**Felis catus Bleomycin hydrolase (BLMH)**

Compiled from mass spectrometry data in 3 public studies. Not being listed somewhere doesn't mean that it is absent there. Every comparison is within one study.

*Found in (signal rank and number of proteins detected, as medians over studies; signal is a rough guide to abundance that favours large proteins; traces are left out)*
* oocytes; rank 520 of 3200 (1 study)
* connective tissue; rank 620 of 1800 (1 study)
* renal cortex; rank 850 of 2600 (1 study)
* skeletal muscle; rank 840 of 2100 (1 study)
* renal medulla; rank 950 of 2400 (1 study)